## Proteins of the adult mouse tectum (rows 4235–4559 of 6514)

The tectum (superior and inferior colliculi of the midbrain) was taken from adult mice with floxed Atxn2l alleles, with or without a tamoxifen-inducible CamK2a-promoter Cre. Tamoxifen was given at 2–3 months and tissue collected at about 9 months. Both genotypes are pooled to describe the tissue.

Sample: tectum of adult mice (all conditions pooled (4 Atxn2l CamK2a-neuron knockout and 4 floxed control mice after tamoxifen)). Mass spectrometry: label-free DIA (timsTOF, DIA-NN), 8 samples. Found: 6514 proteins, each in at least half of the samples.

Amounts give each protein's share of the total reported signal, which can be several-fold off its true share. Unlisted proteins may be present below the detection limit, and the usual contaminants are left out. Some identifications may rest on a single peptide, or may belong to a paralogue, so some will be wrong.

APIP: 14 ppm; COL18A1: 14 ppm; EXOC6: 14 ppm; RB1CC1: 14 ppm; TACO1: 14 ppm; BAX: 14 ppm; PODXL: 14 ppm, detected in 6 of 8; TRIP4: 14 ppm; CDKN2AIP: 14 ppm; MICOS13: 14 ppm, detected in 7 of 8.
PLEKHA7: 14 ppm; FBXO10: 14 ppm; TSPAN15: 14 ppm; ERGIC3: 14 ppm; RAPGEFL1: 14 ppm, detected in 7 of 8; SEC16A: 14 ppm; ABCC4: 14 ppm; VAV3: 14 ppm; TNFAIP8L3: 14 ppm; CRYL1: 14 ppm, detected in 7 of 8.
KCNN3: 14 ppm; ATG2A: 14 ppm; RFTN1: 14 ppm; MAPK8IP2: 14 ppm; GLRB: 14 ppm; JAG1: 14 ppm, detected in 4 of 8; SMARCA4: 14 ppm; FRMPD3: 14 ppm; EVI5: 14 ppm, detected in 5 of 8; NXF1: 14 ppm.
KRR1: 14 ppm, detected in 5 of 8; PPP1R10: 14 ppm; RCBTB1: 14 ppm; SMPD3: 14 ppm; NKRF: 14 ppm; VCAM1: 14 ppm; NYAP2: 14 ppm; PRPF40B: 14 ppm; ANO8: 14 ppm; CMC4: 14 ppm, detected in 7 of 8.
GTDC1: 14 ppm; PRKAA2: 14 ppm; GUF1: 14 ppm; PSMD10: 14 ppm; DNAAF10: 14 ppm, detected in 6 of 8; IFT46: 14 ppm; DCN: 14 ppm, detected in 6 of 8; MRPS31: 14 ppm, detected in 6 of 8; AP3B1: 14 ppm; ZSWIM8: 14 ppm.
KCNC2: 14 ppm; NPR2: 14 ppm; WIPI1: 14 ppm, detected in 7 of 8; ECSIT: 14 ppm; NCBP3: 14 ppm; MRPS21: 14 ppm, detected in 7 of 8; DOK6: 14 ppm; GRIN2D: 14 ppm; MRPS7: 14 ppm; FBXO42: 14 ppm, detected in 7 of 8.
KLHL3: 14 ppm; VAMP8: 14 ppm; CNNM2: 14 ppm; PPP3CC: 14 ppm; RPL37: 14 ppm, detected in 6 of 8; FGFR1: 14 ppm; ANO3: 14 ppm; SBF2: 14 ppm; IPO4: 14 ppm; SLITRK1: 14 ppm.
ATRNL1: 14 ppm, detected in 6 of 8; F172A regulator (Fam172a) from Pygoscelis papua: 14 ppm; SYT11: 14 ppm; GLDC: 14 ppm; ALG9: 14 ppm, detected in 7 of 8; SPIN1: 14 ppm; MFN1: 14 ppm, detected in 7 of 8; RPAP3: 14 ppm, detected in 7 of 8; SWAP70: 14 ppm; ADCK1: 14 ppm.
EPHX1: 14 ppm; BGN: 14 ppm; MAP7: 14 ppm; CFB: 14 ppm; SLC4A3: 14 ppm; SBNO1: 14 ppm; PIGG: 14 ppm; ANAPC1: 14 ppm; ANKRD44: 14 ppm; MSTO1: 14 ppm.
CRH: 14 ppm; CFI: 14 ppm, detected in 7 of 8; TEX10: 14 ppm, detected in 7 of 8; Uncharacterized protein KIAA0930 homolog isoform X3 (KIAA0930) from Ursus maritimus: 14 ppm; SLC6A9: 14 ppm; CIAO3: 14 ppm, detected in 6 of 8; RPS6KA6: 14 ppm; PTPRE: 14 ppm; KCNC4: 14 ppm, detected in 7 of 8; EPS8L2: 14 ppm.
NAA38: 14 ppm; CASKIN2: 14 ppm; TRIM36: 14 ppm, detected in 7 of 8; MIEN1: 14 ppm, detected in 5 of 8; SLITRK3: 13 ppm; VANGL2: 13 ppm; MAK16: 13 ppm, detected in 7 of 8; PDRG1: 13 ppm, detected in 7 of 8; GRIK2: 13 ppm; USP48: 13 ppm.
PLEKHG1: 13 ppm; TBL2: 13 ppm; TBL1XR1: 13 ppm; SPCS1: 13 ppm; DTNB: 13 ppm; GANC: 13 ppm; NUDT4: 13 ppm; HDAC4: 13 ppm; TENM3: 13 ppm; SMARCD3: 13 ppm.
DNAL4: 13 ppm, detected in 5 of 8; TAOK3: 13 ppm; NDN: 13 ppm; GPAM: 13 ppm; ELAVL2: 13 ppm; B3GAT3 from Parmotrema perforatum: 13 ppm, detected in 6 of 8; EARS2: 13 ppm; CLCN2: 13 ppm; SCAF8: 13 ppm; DEPDC5: 13 ppm.
UTP14A: 13 ppm; TGFA: 13 ppm; CABLES2: 13 ppm, detected in 6 of 8; METTL3: 13 ppm; SERAC1: 13 ppm; ANKRD13D: 13 ppm; RARS2: 13 ppm; LARP4B: 13 ppm; STON2: 13 ppm; FLRT3: 13 ppm.
FBXL20: 13 ppm; MED20: 13 ppm, detected in 7 of 8; UBR7: 13 ppm, detected in 6 of 8; CA3: 13 ppm; NUBPL: 13 ppm, detected in 7 of 8; ENPP5: 13 ppm; GNPNAT1: 13 ppm; CHRM3: 13 ppm, detected in 7 of 8; CDS1: 13 ppm, detected in 5 of 8; NACC1: 13 ppm.
RWDD2A: 13 ppm; MAP4K5: 13 ppm; DSCAML1: 13 ppm, detected in 6 of 8; EIF6: 13 ppm; MMAB: 13 ppm, detected in 5 of 8; MPZ: 13 ppm, detected in 5 of 8; UAP1L1: 13 ppm; TOM1L1: 13 ppm, detected in 5 of 8; CPNE8: 13 ppm; AKAP1: 13 ppm.
TUB: 13 ppm; MTARC2: 13 ppm, detected in 5 of 8; FHOD3: 13 ppm; IL1RAPL1: 13 ppm; RPIA: 13 ppm; PEX19: 13 ppm; WDR33: 13 ppm; PDYN: 13 ppm, detected in 4 of 8; DPF2: 13 ppm; USP30: 13 ppm.
PPP1R16B: 13 ppm; Transmembrane protein 132E (TMEM132E) from Ursus americanus: 13 ppm; ASH2L: 13 ppm; NDUFAF7: 13 ppm, detected in 7 of 8; TOP2A: 13 ppm; TOMM40: 13 ppm; TSGA10: 13 ppm; CWC15: 13 ppm, detected in 6 of 8; SEC24B: 13 ppm; TMTC3: 13 ppm, detected in 4 of 8.
DOC2B: 13 ppm; SLTM: 13 ppm; TOR1A: 13 ppm, detected in 7 of 8; EFNB1: 13 ppm; CC2D1B: 13 ppm; ZMYM2: 13 ppm; UBE3B: 13 ppm; KBTBD3: 13 ppm, detected in 5 of 8; CCDC9: 13 ppm, detected in 5 of 8; LRRFIP1: 13 ppm.
CARMIL1: 13 ppm; POLR1C: 13 ppm; FAH: 13 ppm; CC2D1A: 13 ppm; LAMB1: 13 ppm; SHC2: 13 ppm; CCDC28A: 13 ppm; ARHGEF10: 13 ppm; DHPS: 13 ppm; DOCK5: 13 ppm.
DARS2: 13 ppm; SNX7: 13 ppm; FAM20B: 13 ppm, detected in 7 of 8; TLK2: 13 ppm; BRD3: 13 ppm; DHX29: 13 ppm; IKBKB: 13 ppm; TTBK2: 13 ppm; MAP3K13: 13 ppm; NABP2: 13 ppm.
S100A4: 13 ppm, detected in 5 of 8; NINJ1: 13 ppm; RPF2: 13 ppm; AMFR: 13 ppm; MED29: 13 ppm; PARN: 12 ppm; DBR1: 12 ppm; GID4: 12 ppm; DEPTOR: 12 ppm; ARPC1B: 12 ppm, detected in 7 of 8.
DAP3: 12 ppm, detected in 5 of 8; STT3A: 12 ppm; GPAA1: 12 ppm, detected in 6 of 8; VPS9D1: 12 ppm, detected in 7 of 8; FYCO1: 12 ppm, detected in 7 of 8; DAB1: 12 ppm; SUPT4H1: 12 ppm, detected in 7 of 8; C2orf69: 12 ppm; ANPEP: 12 ppm; PCMTD1: 12 ppm.
NTNG1: 12 ppm; AVP: 12 ppm, detected in 6 of 8; UBTD2: 12 ppm, detected in 6 of 8; MRPL40: 12 ppm, detected in 4 of 8; CDC40: 12 ppm; COMMD2: 12 ppm; ASIC2: 12 ppm; AP4E1: 12 ppm; CETN2: 12 ppm, detected in 6 of 8; PTGFRN: 12 ppm, detected in 7 of 8.
DPP9: 12 ppm; MYO9A: 12 ppm; TRAK1: 12 ppm; MAPK8: 12 ppm; SLC25A24: 12 ppm; LSM14B: 12 ppm; TMF1: 12 ppm, detected in 7 of 8; CBR4: 12 ppm, detected in 5 of 8; DGKQ: 12 ppm, detected in 6 of 8; USP13: 12 ppm.
AKAP8L: 12 ppm; CTCF: 12 ppm; ZNF143: 12 ppm, detected in 5 of 8; Transmembrane protein 214 (TMEM214) from Coturnix japonica: 12 ppm, detected in 7 of 8; RPSA: 12 ppm; SLC24A4: 12 ppm, detected in 5 of 8; TERF2IP: 12 ppm, detected in 7 of 8; DPYD: 12 ppm, detected in 6 of 8; NXPH1: 12 ppm, detected in 6 of 8; ACOX1: 12 ppm.
TRPV2: 12 ppm, detected in 5 of 8; LMO7: 12 ppm; AGRP: 12 ppm, detected in 7 of 8; SMYD3: 12 ppm, detected in 6 of 8; MRPL11: 12 ppm, detected in 7 of 8; TRRAP: 12 ppm; PPIE: 12 ppm; AP3M1: 12 ppm; KCTD21: 12 ppm; INPP5J: 12 ppm.
RMND1: 12 ppm; MAP3K12: 12 ppm; TNFAIP1: 12 ppm, detected in 4 of 8; TOR1B: 12 ppm, detected in 7 of 8; TRMT6: 12 ppm; PHLDA1: 12 ppm; TFCP2: 12 ppm; SNX14: 12 ppm; RNF128: 12 ppm, detected in 7 of 8; ARMC6: 12 ppm.
IRF2BP2: 12 ppm; ANKRD17: 12 ppm; TBCEL: 12 ppm; PPP1R3D: 12 ppm; HCLS1: 12 ppm, detected in 5 of 8; Transmembrane protein 161B (TMEM161B) from Phocoena sinus: 12 ppm, detected in 5 of 8; RNF141: 12 ppm; HDHD3: 12 ppm, detected in 4 of 8; TRMT10C: 12 ppm; KBTBD2: 12 ppm.
MRPL47: 12 ppm; YTHDC1: 12 ppm; SPHKAP: 12 ppm; ABL1: 12 ppm; LRRN1: 12 ppm; TMSB4X: 12 ppm, detected in 7 of 8; IREB2: 12 ppm, detected in 7 of 8; ZMAT2: 12 ppm, detected in 7 of 8; UTP23: 12 ppm, detected in 4 of 8; RNF34: 12 ppm, detected in 7 of 8.
BEND6: 12 ppm; ANKHD1: 12 ppm; MLYCD: 12 ppm, detected in 7 of 8; MBNL1: 12 ppm; FGFR2: 12 ppm, detected in 5 of 8; COG5: 12 ppm; CNTN6: 12 ppm; XDH: 12 ppm; SREK1: 12 ppm; MUL1: 12 ppm, detected in 6 of 8.
UBL3: 12 ppm; MID2: 12 ppm; SLITRK4: 12 ppm; Coiled-coil domain containing 136a (ccdc136) from Sparus aurata: 12 ppm, detected in 6 of 8; UBE2J2: 12 ppm; Zinc finger protein 385B isoform X9 (ZNF385B) from Pogona vitticeps: 12 ppm; ITGA7: 12 ppm, detected in 7 of 8; SEZ6L2: 12 ppm; BRD4: 12 ppm; VSTM2B: 12 ppm.
LPCAT2: 12 ppm; HABP4: 12 ppm; GTPBP4: 12 ppm; CWF19L1: 12 ppm; CNOT7: 12 ppm.